## Dock6 (Dedicator of cytokinesis 6), Rattus norvegicus

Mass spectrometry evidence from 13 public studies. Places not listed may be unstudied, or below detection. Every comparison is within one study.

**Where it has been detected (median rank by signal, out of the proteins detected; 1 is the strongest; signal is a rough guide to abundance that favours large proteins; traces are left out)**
- lung  no. 2200 of 7600 (2 studies, 2000 to 2400)
- INS-1E cells  no. 3100 of 10000 (1 study)
- heart  no. 2600 of 6700 (1 study)
- Sertoli cells  no. 2200 of 4400 (1 study)
- glomerulus  no. 2800 of 6200 (1 study)
- heart primordium  no. 3000 of 7200 (1 study)
- oligodendrocyte precursor cells  no. 2100 of 3400 (1 study)
- primitive heart tube  no. 3100 of 7100 (1 study)
- spermatocytes  no. 2800 of 4300 (1 study)
- neurointermediate lobe of pituitary  no. 4400 of 7400 (2 studies, 3900 to 4800)
- kidney tubules  no. 4000 of 5900 (1 study)
- right atrium  no. 4000 of 5700 (1 study)

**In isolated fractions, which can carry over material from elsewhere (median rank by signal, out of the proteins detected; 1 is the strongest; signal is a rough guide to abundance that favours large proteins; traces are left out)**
- INS-1E cells, nucleus  no. 1600 of 9300 (1 study)
- INS-1E cells, membranes  no. 1700 of 9300 (1 study)

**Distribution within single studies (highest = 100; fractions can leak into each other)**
- fractions of INS-1E cells: nucleus 100, membranes 73, whole 34, cytoplasm 16

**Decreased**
- 7-day myotubes vs undifferentiated myoblasts, in membrane-enriched fraction of rat L6 myoblast cell line differentiated into myotubes: 1.6-fold (n=3)

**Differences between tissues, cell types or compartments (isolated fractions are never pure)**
- cytoplasm vs total lysate, in Rattus norvegicus INS-1E cells: 2.7-fold lower (n=3)
- membrane fraction vs total lysate, in Rattus norvegicus INS-1E cells: 1.7-fold higher (n=3)
- nucleus vs total lysate, in Rattus norvegicus INS-1E cells: 2.7-fold higher (n=3)
- tubules vs glomeruli, after ex vivo perifusion, in Rattus norvegicus: 3-fold lower (n=3)
- lung vs kidney, in Rattus norvegicus: 2.2-fold higher (n=4)

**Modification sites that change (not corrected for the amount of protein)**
- S880 phosphorylation (A0A0G2KAH4): aripiprazole vs untreated, in differentiated rat L6 myotubes: 2.1-fold lower (n=4)
- S883 phosphorylation (A0A0G2KAH4): DNP vs untreated, in differentiated rat L6 myotubes: 8.6-fold lower (n=4)
- S884 phosphorylation (A0A0G2KAH4): aripiprazole vs untreated, in differentiated rat L6 myotubes: 1.9-fold lower (n=4)